== Srebf2 – Sterol regulatory element-binding protein 2 in Mus musculus [Q3U1N2] ==

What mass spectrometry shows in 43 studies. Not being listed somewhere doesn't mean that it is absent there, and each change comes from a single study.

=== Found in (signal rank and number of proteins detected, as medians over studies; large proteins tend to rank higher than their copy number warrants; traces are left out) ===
Th17 cells: rank 2300 of 6000 (1 study)
B cells: rank 3300 of 7500 (1 study)
granulosa cells: rank 2200 of 3200 (1 study)
spermatogonia: rank 3000 of 5900 (2 studies, 2600 to 3300)
heart left ventricle: rank 3000 of 5000 (1 study)
embryonic stem cells: rank 3800 of 7000 (2 studies, 2000 to 5700)
pluripotent stem cells: rank 4000 of 7000 (1 study)
cortical neurons: rank 4000 of 6700 (2 studies, 3300 to 4700)
spinal cord stem cell cultures: rank 4400 of 7700 (1 study)
ovary: rank 3900 of 5900 (1 study)
intestine: rank 4600 of 8000 (1 study)
C2C12 cells: rank 4400 of 7200 (1 study)
colon epithelial cells: rank 4700 of 7700 (1 study)
brain: rank 5400 of 9900 (1 study)
embryonic fibroblasts: rank 4800 of 7700 (3 studies, 4300 to 4800)
Th2 cells: rank 4800 of 7100 (1 study)
striatum: rank 5300 of 8800 (1 study)
testis: rank 5600 of 9600 (2 studies)
CD8+ T cells: rank 5100 of 7700 (1 study)
posterior presomitic mesoderm: rank 5200 of 7800 (1 study)
hippocampal neurons: rank 5400 of 8000 (1 study)
anterior presomitic mesoderm: rank 5400 of 7800 (1 study)
Hepa 1-6 cells: rank 5400 of 7800 (1 study)
bone marrow-derived macrophages: rank 5500 of 7800 (1 study)
liver: rank 6800 of 11000 (1 study)

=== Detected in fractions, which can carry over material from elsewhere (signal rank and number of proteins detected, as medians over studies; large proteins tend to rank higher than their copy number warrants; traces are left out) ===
bone marrow, membranes: rank 2500 of 8900 (1 study)

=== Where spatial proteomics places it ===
nucleus: liver

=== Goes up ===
activated vs naive, in primary B cells from mouse lymph nodes: 8.1× (n=3)
LPS and IL-4 (24 h) vs naive, in CD19+ B cells sorted from lymph nodes of adult C57BL/6 mice: 3× (n=3)
anti-CD40 + IL-4 (40 h) vs naive, in B cells purified from lymph nodes of adult C57BL/6 mice: quantified only in CD40 + IL-4 (n=3)
anti-IgM (40 h) vs naive, in B cells purified from lymph nodes of adult C57BL/6 mice: quantified only in IgM (n=3)
anti-IgM + anti-CD40 (40 h) vs naive, in B cells purified from lymph nodes of adult C57BL/6 mice: quantified only in IgM + CD40 (n=3)
anti-IgM + anti-CD40 + IL-4 (40 h) vs naive, in B cells purified from lymph nodes of adult C57BL/6 mice: quantified only in IgM + CD40 + IL-4 (n=3)
anti-IgM + IL-4 (40 h) vs naive, in B cells purified from lymph nodes of adult C57BL/6 mice: quantified only in IgM + IL-4 (n=3)
CD3/CD28 stimulation for 48 h vs not stimulated, Foxk1 knockout, in CD8+ T cells from wild-type mice: 3.2× (n=4)
wild-type C. rodentium-attached cells (6 dpi) vs uninfected, in EpCAM+ colonic epithelial cells sorted from distal colon of C57BL/6 mice: 1.5× (n=3)
CRM12 C. rodentium-attached cells (6 dpi) vs uninfected, in EpCAM+ colonic epithelial cells sorted from distal colon of C57BL/6 mice: 1.6× (n=3)
CYLD-deficient vs wild-type, day 3 of reprogramming, in mouse embryonic fibroblasts and early iPSC colonies during reprogramming with Yamanaka factors: 1.6× (n=3)
wild-type Citrobacter rodentium infection vs uninfected, in intestinal epithelial cells isolated from the colon of mice: 1.3× (n=2)
CDAHFD vs regular chow, in liver of mice: 1.6× (n=6)
450 mOsm/l medium vs 350 mOsm/l control, both at 37 °C, in quiescent primary lung fibroblasts from mice, grown to confluence in culture: 2× (n=2)
early diplotene vs late pachytene spermatocytes, in sorted male germ cells from mouse testis: 2.5× (n=3)

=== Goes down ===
rapamycin vs no rapamycin, both with anti-IgM + anti-CD40 + IL-4, in primary B cells from mouse lymph nodes, activated in culture: 4× (n=3)
Usp30 knockout vs wild type, IL-2 maintained, in in vitro activated cytotoxic T lymphocytes from mouse, maintained in IL-2: 1.9× (n=4)
cycloheximide vs none, during 4.5 h anti-CD3 restimulation, wild type, in in vitro activated cytotoxic T lymphocytes from mouse, maintained in IL-2: quantified only in WT TCR 4.5 h (n=4)
cycloheximide vs none, during 4.5 h anti-CD3 restimulation, Usp30 knockout, in in vitro activated cytotoxic T lymphocytes from mouse, maintained in IL-2: quantified only in KO TCR 4.5 h (n=4)
Lsd1 knockout vs wild type, in mouse CCE embryonic stem cells: 2.2× (n=4)
LPS (24 h) vs untreated, in wild type cells, in immortalized adult-derived mouse microglial (IMG) cells: 1.6× (n=3)
Slc33a1 knockout with empty vector vs Slc33a1 cDNA add-back, in Slc33a1 knockout KPK mouse lung cancer cells: 1.6× (n=3)

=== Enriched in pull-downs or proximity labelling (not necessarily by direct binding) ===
FLAG-Eif4a2 PTC pull-down vs empty FLAG vector, in anti-FLAG pull-downs from Eif4a2-knockout mouse embryonic stem cells: quantified only in Eif4a2 PTC (n=3)

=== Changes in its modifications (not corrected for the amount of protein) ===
S404 phosphorylation (Q3U1N2): human ULK1 re-expression vs vector control, both starved in HBSS, in ULK1/ULK2 double knockout mouse embryonic fibroblasts: 7.9× higher (n=5)